**PC O-41:4**

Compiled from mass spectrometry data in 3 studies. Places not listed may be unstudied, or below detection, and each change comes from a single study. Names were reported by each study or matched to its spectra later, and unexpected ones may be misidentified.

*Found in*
- whole body (Haemonchus contortus); 1 study
- MIA PaCa-2 cells (Homo sapiens); 1 study
- feces (Mus musculus); 1 study